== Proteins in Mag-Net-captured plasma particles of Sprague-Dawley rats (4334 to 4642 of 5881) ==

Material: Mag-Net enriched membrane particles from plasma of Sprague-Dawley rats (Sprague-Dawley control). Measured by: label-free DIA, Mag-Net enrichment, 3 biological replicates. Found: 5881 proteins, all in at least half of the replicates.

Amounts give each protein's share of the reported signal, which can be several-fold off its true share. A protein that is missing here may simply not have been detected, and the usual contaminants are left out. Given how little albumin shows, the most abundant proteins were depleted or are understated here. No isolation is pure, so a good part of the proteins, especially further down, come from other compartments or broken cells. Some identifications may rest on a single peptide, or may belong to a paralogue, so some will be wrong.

CDC42 small effector protein 1 (Cdc42se1): 4.7 ppm; Leucine rich repeat containing 8 VRAC subunit B (Lrrc8b): 4.6 ppm; Nonsense-mediated mRNA decay factor (Smg7): 4.6 ppm; CCR4-NOT transcription complex, subunit 4 (Cnot4): 4.6 ppm; palmitoyl-protein hydrolase (Lyplal1): 4.6 ppm; Ig-like domain-containing protein (LOC100363522): 4.6 ppm; Lipopolysaccharide-induced tumor necrosis factor-alpha factor homolog (Litaf): 4.6 ppm; Phosphatase and actin regulator 2 (Phactr2): 4.6 ppm; Acetyl-coenzyme A synthetase (Acss1): 4.6 ppm; Ig-like domain-containing protein (ENSRNOG00000070662): 4.6 ppm; Glutamate--cysteine ligase catalytic subunit (Gclc): 4.6 ppm; Isopentenyl-diphosphate Delta-isomerase 1 (Idi1): 4.6 ppm; Aldo-keto reductase family 1 member B7 (Akr1b7): 4.6 ppm; Uncharacterized protein (ENSRNOG00000066958): 4.6 ppm; Ankyrin repeat domain 44 (Ankrd44): 4.6 ppm; Phosphatidylinositol 4-kinase type 2-alpha (Pi4k2a): 4.6 ppm; ATP-dependent RNA helicase DHX29 (Dhx29): 4.6 ppm; Mitochondrial ribosomal protein L47 (Mrpl47): 4.6 ppm; Protein archease (Zbtb8os): 4.6 ppm; TraB domain containing (Trabd): 4.6 ppm; Protein MEMO1 (Memo1): 4.6 ppm; RAB22A, member RAS oncogene family (Rab22a): 4.6 ppm; Small ribosomal subunit protein uS19 (Rps15): 4.6 ppm; Heat shock protein family A (Hsp70) member 12B (Hspa12b): 4.6 ppm; Cytochrome b (Mt-cyb): 4.5 ppm; tryptophan--tRNA ligase (Wars2): 4.5 ppm.
Small nuclear ribonucleoprotein Sm D2 (Snrpd2l): 4.5 ppm; Sphingosine 1-phosphate receptor 2 (S1pr2): 4.5 ppm; Crumbs cell polarity complex component 2 (Crb2): 4.5 ppm; CAS1 domain containing 1 (Casd1): 4.5 ppm; DNA damage inducible 1 homolog 2 (Ddi2): 4.5 ppm; Protein RIC1 homolog (Ric1): 4.5 ppm; UPF3B, regulator of nonsense mediated mRNA decay (Upf3b): 4.5 ppm; Lysocardiolipin acyltransferase 1 (Lclat1): 4.5 ppm; Similar to Ig variable region, light chain (RGD1565617): 4.5 ppm; Alpha-methylacyl-CoA racemase (Amacr): 4.5 ppm; Heat shock 70 kDa protein 14 (Hspa14): 4.5 ppm; Transmembrane protein 222 (Tmem222): 4.5 ppm; Cell division cycle 34, ubiqiutin conjugating enzyme (Cdc34): 4.5 ppm; Arylamine N-acetyltransferase 2 (Nat2): 4.5 ppm; CTD nuclear envelope phosphatase 1 (Ctdnep1): 4.5 ppm; Dedicator of cytokinesis 2 (Dock2): 4.5 ppm; Molybdenum cofactor synthesis 1 (Mocs1): 4.5 ppm; RAN binding protein 2 (Ranbp2): 4.5 ppm; Nucleoporin NDC1 (Ndc1): 4.5 ppm; Estradiol 17-beta-dehydrogenase 11 (Hsd17b11): 4.5 ppm; Protocadherin beta-16-like (Pcdhb16): 4.5 ppm; Carbonic anhydrase 1 (Ca1): 4.5 ppm; TRAF-type zinc finger domain-containing protein 1 (Trafd1): 4.5 ppm; Matrix metalloproteinase-14 (Mmp14): 4.5 ppm; RNA-binding protein 8A (Rbm8a): 4.5 ppm; Spondin-1 (Spon1): 4.5 ppm.
Cytoplasmic polyadenylation element binding protein 4 (Cpeb4): 4.5 ppm; 1-acylglycerol-3-phosphate O-acyltransferase 6 (Lysophosphatidic acid acyltransferase, zeta) (Gpat4): 4.5 ppm; Diphosphoinositol polyphosphate phosphohydrolase 1 (Nudt3): 4.5 ppm; Keratin, type I cytoskeletal 18 (Krt18): 4.4 ppm; Retinoic acid receptor responder protein 2 (Rarres2): 4.4 ppm; Poly [ADP-ribose] polymerase (Parp14): 4.4 ppm; PPFIA binding protein 1 (Ppfibp1): 4.4 ppm; Aig1 protein (Aig1): 4.4 ppm; Actin-binding LIM protein 1 (Ablim1): 4.4 ppm; Serine/threonine-protein phosphatase 2B catalytic subunit beta isoform (Ppp3cb): 4.4 ppm; Ig-like domain-containing protein (ENSRNOG00000066203): 4.4 ppm; Thyrotropin-releasing hormone-degrading ectoenzyme (Trhde): 4.4 ppm; 6-phosphofructo-2-kinase/fructose-2,6-bisphosphatase 3 (Pfkfb3): 4.4 ppm; Galectin-2 (Lgals2): 4.4 ppm; Signal recognition particle subunit SRP72 (Srp72): 4.4 ppm; Unk zinc finger (Unk): 4.4 ppm; RNA helicase (Rig1): 4.4 ppm; F-box and WD repeat domain containing 11 (Fbxw11): 4.4 ppm; Iduronate 2-sulfatase (Ids): 4.4 ppm; Extracellular matrix protein 2 (Ecm2): 4.4 ppm; Alpha-amylase (Amy1): 4.4 ppm; FAM20B, glycosaminoglycan xylosylkinase (Fam20b): 4.4 ppm; Torsin (Tor1b): 4.4 ppm; Ras-like without CAAX 1 (Rit1): 4.4 ppm; COMMD1 N-terminal domain-containing protein (Commd1): 4.4 ppm; Peroxisomal targeting signal 1 receptor (Pex5): 4.4 ppm.
non-specific serine/threonine protein kinase (Wnk2): 4.4 ppm; SOS Ras/Rac guanine nucleotide exchange factor 1 (Sos1): 4.4 ppm; N(alpha)-acetyltransferase 80, NatH catalytic subunit (Naa80): 4.4 ppm; Abhydrolase domain containing 11 (Abhd11): 4.4 ppm; Misato mitochondrial distribution and morphology regulator 1 (Msto1): 4.4 ppm; BRCA1-associated ATM activator 1 (Brat1): 4.4 ppm; Atypical kinase COQ8B, mitochondrial (Coq8b): 4.3 ppm; BPI fold containing family A, member 6 (Bpifa6): 4.3 ppm; Gamma-secretase subunit APH-1 (Aph1b): 4.3 ppm; N-acetylgalactosaminyltransferase 7 (Galnt7): 4.3 ppm; DEAH-box helicase 32 (putative) (Dhx32): 4.3 ppm; Ubiquitin-like protein FUBI-like (AABR07004876.1): 4.3 ppm; Neuroendocrine convertase 1 (Pcsk1): 4.3 ppm; Islet cell autoantigen 1 (Ica1): 4.3 ppm; GrpE protein homolog 1, mitochondrial (Grpel1): 4.3 ppm; F-box/WD repeat-containing protein 5 (Fbxw5): 4.3 ppm; Coenzyme A synthase (Coasy): 4.3 ppm; GPI-anchor transamidase component PIGS (Pigs): 4.3 ppm; Cytohesin-3 (Cyth3): 4.3 ppm; Poly (ADP-ribose) polymerase family, member 12 (Parp12): 4.3 ppm; A-kinase anchor protein 13 (Akap13): 4.3 ppm; Pre-B-cell leukemia transcription factor-interacting protein 1 (Pbxip1): 4.3 ppm; FERRY endosomal RAB5 effector complex subunit 3 (Ferry3): 4.3 ppm; Replication protein A subunit (Rpa1): 4.3 ppm; Dpy-19 like C-mannosyltransferase 3 (Dpy19l3): 4.3 ppm; Major facilitator superfamily domain containing 8 (Mfsd8): 4.3 ppm.
Protocadherin 19 (Pcdh19): 4.3 ppm; Ig-like domain-containing protein (LOC100361705): 4.3 ppm; Erlin (Erlin1): 4.3 ppm; Piezo-type mechanosensitive ion channel component (Piezo2): 4.3 ppm; Large ribosomal subunit protein P1 (Rplp1): 4.3 ppm; DENN domain containing 6A (Dennd6a): 4.3 ppm; NADPH-dependent 3-keto-steroid reductase Hsd3b5 (Hsd3b5): 4.3 ppm; Geranylgeranyl transferase type-1 subunit beta (Pggt1b): 4.2 ppm; Type 1 phosphatidylinositol 4,5-bisphosphate 4-phosphatase (Pip4p1): 4.2 ppm; Beclin 1-associated autophagy-related key regulator (Atg14): 4.2 ppm; Thymidine kinase 2 (Tk2): 4.2 ppm; Trinucleotide repeat containing adaptor 6B (Tnrc6b): 4.2 ppm; Branched-chain alpha-ketoacid dehydrogenase kinase (Bckdk): 4.2 ppm; HECT-type E3 ubiquitin transferase (Herc2): 4.2 ppm; Exosome component 8 (Exosc8): 4.2 ppm; Serine/threonine-protein kinase D2 (Prkd2): 4.2 ppm; Ig-like domain-containing protein (ENSRNOG00000062324): 4.2 ppm; Choline/ethanolamine kinase (Chkb): 4.2 ppm; SH3 domain-containing YSC84-like protein 1 (Sh3yl1): 4.2 ppm; Ribosomal protein S6 kinase (Rps6kb2): 4.2 ppm; Rabenosyn, RAB effector (Rbsn): 4.2 ppm; Protein rogdi homolog (Rogdi): 4.2 ppm; Na(+)/H(+) exchange regulatory cofactor NHE-RF2 (Nherf2): 4.2 ppm; CD2-associated protein (Cd2ap): 4.2 ppm; NPC intracellular cholesterol transporter 2 (Npc2): 4.2 ppm; ATP binding cassette subfamily B member 5 (Abcb5): 4.2 ppm.
Adhesion G protein-coupled receptor L2 (Adgrl2): 4.2 ppm; Solute carrier family 41 member 3 (Slc41a3): 4.2 ppm; Biogenesis of lysosome-related organelles complex 1 subunit 6 (Bloc1s6): 4.2 ppm; TSC22 domain family protein 3 (Tsc22d3): 4.1 ppm; Tubulin, gamma complex associated protein 6 (Tubgcp6): 4.1 ppm; Fibroblast growth factor receptor (Fgfr2): 4.1 ppm; Cytochrome P450 2C55 (Cyp2c55): 4.1 ppm; Linker for activation of T-cells family member 2 (Lat2): 4.1 ppm; E3 ubiquitin-protein ligase Midline-1 (Mid1): 4.1 ppm; E3 ubiquitin-protein ligase RNF167 (Rnf167): 4.1 ppm; Large ribosomal subunit protein uL6 (Rpl9): 4.1 ppm; Bifunctional heparan sulfate N-deacetylase/N-sulfotransferase 1 (Ndst1): 4.1 ppm; Transcription elongation factor SPT5 (Supt5h): 4.1 ppm; Mitochondrial dynamics protein MID51 (Mief1): 4.1 ppm; Trafficking protein particle complex subunit 6A (Trappc6a): 4.1 ppm; asparagine--tRNA ligase (Nars2): 4.1 ppm; Neurofibromin (Nf1): 4.1 ppm; PX domain-containing protein 1 (Pxdc1): 4.1 ppm; Ecotropic viral integration site 2A (Evi2a): 4.1 ppm; Sodium- and chloride-dependent taurine transporter (Slc6a6): 4.1 ppm; Proliferating cell nuclear antigen (Pcna): 4.1 ppm; Acyl-coenzyme A diphosphatase NUDT19 (Nudt19): 4.1 ppm; Solute carrier family 12 member 9 (Slc12a9): 4.1 ppm; Abhydrolase domain containing 13 (Abhd13): 4.1 ppm; Serine palmitoyltransferase 1 (Sptlc1): 4.1 ppm; Heat shock 70 kDa protein 1A (Hspa1a/Hspa1b): 4.1 ppm.
non-specific serine/threonine protein kinase (Lrrk1): 4.1 ppm; Solute carrier family 35 member B1 (Slc35b1): 4.1 ppm; Protein JTB (Jtb): 4.1 ppm; Eukaryotic translation initiation factor 4E-binding protein 1 (Eif4ebp1): 4.1 ppm; Endomucin (Emcn): 4.1 ppm; Vacuolar-sorting protein SNF8 (Snf8): 4.1 ppm; ATP-dependent (S)-NAD(P)H-hydrate dehydratase (Naxd): 4.1 ppm; Vanin 3 (Vnn3): 4.1 ppm; Bax inhibitor 1 (Tmbim6): 4.1 ppm; Tudor domain-containing protein 3 (Tdrd3): 4 ppm; Phosphoserine aminotransferase (Psat1): 4 ppm; Glucose-fructose oxidoreductase domain containing 2 (Gfod2): 4 ppm; Exosome complex component RRP45 (Exosc9): 4 ppm; F-box and leucine-rich repeat protein 18 (Fbxl18): 4 ppm; Signal-induced proliferation-associated 1 (Sipa1): 4 ppm; Zinc transporter ZIP13 (Slc39a13): 4 ppm; Inositol hexakisphosphate and diphosphoinositol-pentakisphosphate kinase 1 (Ppip5k1): 4 ppm; BTB/POZ domain-containing adapter for CUL3-mediated RhoA degradation protein 3 (Kctd10): 4 ppm; Serpin B5 (Serpinb5): 4 ppm; Sorting nexin 14 (Snx14): 4 ppm; Scavenger receptor class A, member 3 (Scara3): 4 ppm; Ras-related protein Rab-4A (Rab4a): 4 ppm; Family with sequence similarity 184, member A (Fam184a): 4 ppm; PEST proteolytic signal-containing nuclear protein (Pcnp): 4 ppm; Palmitoyl-protein thioesterase ABHD10, mitochondrial (Abhd10): 4 ppm; Immunoglobulin-binding protein 1 (Igbp1): 4 ppm.
BET1 homolog (Bet1): 4 ppm; Anaphase-promoting complex subunit CDC26 (Cdc26): 4 ppm; Aldehyde oxidase 3 (Aox3): 4 ppm; Glycosylphosphatidylinositol anchor attachment 1 (Gpaa1): 4 ppm; Ubiquinone biosynthesis O-methyltransferase, mitochondrial (Coq3): 4 ppm; Nuclear pore complex protein Nup88 (Nup88): 4 ppm; WW domain containing transcription regulator 1 (Wwtr1): 4 ppm; Phosphorylated adapter RNA export protein (Phax): 4 ppm; BLOC-1 related complex subunit 8 (Borcs8): 4 ppm; TNF receptor-associated factor (Traf2): 4 ppm; Prolyl 3-hydroxylase 1 (P3h1): 4 ppm; Double-strand break repair protein MRE11 (Mre11): 4 ppm; [Pyruvate dehydrogenase (acetyl-transferring)] kinase isozyme 1, mitochondrial (Pdk1): 4 ppm; mannosyl-glycoprotein endo-beta-N-acetylglucosaminidase (Engase): 4 ppm; Glycogen synthase kinase-3 alpha (Gsk3a): 4 ppm; Guanidinoacetate N-methyltransferase (Gamt): 4 ppm; Syndecan-4 (Sdc4): 3.9 ppm; Glutathione S-transferase Mu 4 (Gstm4): 3.9 ppm; Solute carrier family 39 member 10 (Slc39a10): 3.9 ppm; Microtubule-associated protein 1 light chain 3 beta (Map1lc3b): 3.9 ppm; Alanine--tRNA ligase, mitochondrial (Aars2): 3.9 ppm; COMM domain containing 4 (Commd4): 3.9 ppm; Hermansky-Pudlak syndrome 3 protein homolog (Hps3): 3.9 ppm; Caspase-9 (Casp9): 3.9 ppm; Coiled-coil domain-containing protein 25 (Ccdc25): 3.9 ppm; StAR-related lipid transfer protein 3 (Stard3): 3.9 ppm.
Translocase of inner mitochondrial membrane 17b (Timm17b): 3.9 ppm; RAN binding protein 9 (Ranbp9): 3.9 ppm; TBC1 domain family, member 13 (Tbc1d13): 3.9 ppm; Amyloid-beta A4 precursor protein-binding family A member 3 (Apba3): 3.9 ppm; 39S ribosomal protein L15, mitochondrial (Mrpl15): 3.9 ppm; Deoxyuridine 5'-triphosphate nucleotidohydrolase (Dut): 3.9 ppm; Microfibril associated protein 2 (Mfap2): 3.9 ppm; Heparan-sulfate 6-O-sulfotransferase (Hs6st1): 3.9 ppm; 3 beta-hydroxysteroid dehydrogenase type 7 (Hsd3b7): 3.9 ppm; Similar to polyubiquitin (LOC679594): 3.9 ppm; Protein YIPF2 (Yipf2): 3.9 ppm; Small ribosomal subunit protein mS26 (Mrps26): 3.9 ppm; Coiled-coil domain containing 28A (Ccdc28a): 3.9 ppm; Phospholipid-transporting ATPase (Atp11c): 3.9 ppm; Scinderin (Scin): 3.9 ppm; Uridine 5'-monophosphate synthase (Umps): 3.9 ppm; C-type lectin domain containing 16A (Clec16a): 3.9 ppm; Cullin 9 (Cul9): 3.9 ppm; Mitochondrial intermediate peptidase (Mipep): 3.9 ppm; ubiquitinyl hydrolase 1 (Usp8): 3.9 ppm; Exostosin glycosyltransferase 1 (Ext1): 3.9 ppm; Tudor domain-containing protein 7 (Tdrd7): 3.9 ppm; Family with sequence similarity 126, member B (Hycc2): 3.9 ppm; Prostaglandin E synthase 2 (Ptges2): 3.9 ppm; Enolase-phosphatase E1 (Enoph1): 3.9 ppm; HscB mitochondrial iron-sulfur cluster co-chaperone (Hscb): 3.9 ppm.
Transmembrane reductase CYB561D2 (Cyb561d2): 3.9 ppm; GTPase IMAP family member 5 (Gimap5): 3.9 ppm; Regulated endocrine-specific protein 18 (Resp18): 3.9 ppm; ATP-binding cassette, subfamily G (WHITE), member 3-like 3 (Abcg3l3): 3.9 ppm; TAL bHLH transcription factor 1, erythroid differentiation factor (Tal1): 3.9 ppm; Caspase 7 (Casp7): 3.8 ppm; Phosphatidylserine synthase 2 (Ptdss2): 3.8 ppm; Ig-like domain-containing protein (ENSRNOG00000070810): 3.8 ppm; Gephyrin (Gphn): 3.8 ppm; Pleckstrin homology domain containing A7 (Plekha7): 3.8 ppm; Malonyl-CoA decarboxylase, mitochondrial (Mlycd): 3.8 ppm; Transmembrane and coiled-coil domain family 1 (Tmcc1): 3.8 ppm; UPF0669 protein C6orf120 homolog (Q6AY64): 3.8 ppm; Solute carrier family 35 member C1 (Slc35c1): 3.8 ppm; Large ribosomal subunit protein uL10m (Mrpl10): 3.8 ppm; Spondin-2 (Spon2): 3.8 ppm; Twisted gastrulation BMP signaling modulator 1 (Twsg1): 3.8 ppm; ETS transcription factor ERG (Erg): 3.8 ppm; Serine/threonine-protein phosphatase with EF-hands (Ppef2): 3.8 ppm; Zinc-regulated GTPase metalloprotein activator 1 (Zng1): 3.8 ppm; PX domain-containing protein kinase-like protein (Pxk): 3.8 ppm; Lymphocyte antigen 6 family member E (Ly6e): 3.8 ppm; Tetratricopeptide repeat domain 13 (Ttc13): 3.8 ppm; Mitochondrial ribosomal protein S2 (Mrps2): 3.8 ppm; BRCA1 associated protein (Brap): 3.8 ppm; Troponin C2, fast skeletal type (Tnnc2): 3.8 ppm.
Transcription factor MafG (Mafg): 3.8 ppm; Probable proline--tRNA ligase, mitochondrial (Pars2): 3.8 ppm; Max dimerization protein 3 (Rab24): 3.8 ppm; Aminopeptidase B (Rnpep): 3.8 ppm; Mitochondrial ribosomal protein S6 (Mrps6): 3.8 ppm; Thioredoxin, mitochondrial (Txn2): 3.8 ppm; Integrin subunit beta 1 binding protein 1 (Itgb1bp1): 3.8 ppm; Tetraspanin-31 (Tspan31): 3.8 ppm; Tripartite motif-containing 65 (Trim65): 3.8 ppm; Structural maintenance of chromosomes protein (Smc2): 3.8 ppm; AP complex subunit sigma (Ap4s1): 3.8 ppm; Transaldolase (Taldo1): 3.8 ppm; THIF-type NAD/FAD binding fold domain-containing protein (ENSRNOG00000064024): 3.7 ppm; Iron-sulfur cluster assembly enzyme (Iscu): 3.7 ppm; Large ribosomal subunit protein uL2m (Mrpl2): 3.7 ppm; DNA polymerase nu (Poln): 3.7 ppm; Bifunctional UDP-N-acetylglucosamine 2-epimerase/N-acetylmannosamine kinase (Gne): 3.7 ppm; TANK-binding kinase 1 (Tbk1): 3.7 ppm; Uracil phosphoribosyltransferase homolog (Uprt): 3.7 ppm; Reticulophagy regulator 2 (Retreg2): 3.7 ppm; ATP synthase mitochondrial F1 complex assembly factor 2 (Atpaf2): 3.7 ppm; Ubiquitin-like 7 (Ubl7): 3.7 ppm; CCR4-NOT transcription complex subunit 9 (Cnot9): 3.7 ppm; Pyrethroid hydrolase Ces2e (Ces2e): 3.7 ppm; Dynein, axonemal, assembly factor 5 (Dnaaf5): 3.7 ppm; DNA polymerase delta interacting protein 2 (Poldip2): 3.7 ppm.
Cofilin 2 (Cfl2): 3.7 ppm; Membrane palmitoylated protein 6 (Pals2): 3.7 ppm; Structural maintenance of chromosomes protein 5 (Smc5): 3.7 ppm; Heterogeneous nuclear ribonucleoproteins A2/B1 (Hnrnpa2b1): 3.7 ppm; CREB regulated transcription coactivator 3 (Crtc3): 3.7 ppm; Exosome component 4 (Exosc4): 3.7 ppm; ArfGAP with FG repeats 2 (Agfg2): 3.7 ppm; Gamma-glutamyl cyclotransferase (Ggct): 3.7 ppm; Vanin 1 (Vnn1): 3.7 ppm; Ab2-095 (Dipk2a): 3.7 ppm; Tyrosine-protein kinase (Jak1): 3.7 ppm; Signal recognition particle 19 kDa protein (Srp19): 3.7 ppm; Serine/threonine-protein kinase Nek7 (Nek7): 3.7 ppm; L-2-hydroxyglutarate dehydrogenase (L2hgdh): 3.7 ppm; 5'-deoxynucleotidase HDDC2 (Hddc2): 3.7 ppm; Similar to RIKEN cDNA D630029K19 (Bltp1): 3.7 ppm; cAMP regulated phosphoprotein 21 (Arpp21): 3.7 ppm; Reticulon 4 interacting protein 1 (Rtn4ip1): 3.7 ppm; Anamorsin (Ciapin1): 3.7 ppm; DnaJ heat shock protein family (Hsp40) member C21 (Dnajc21): 3.7 ppm; Motile sperm domain containing 3 (Mospd3): 3.7 ppm; Apolipoprotein L, 2 (Apol2): 3.7 ppm; COMM domain containing 6 (Commd6): 3.7 ppm.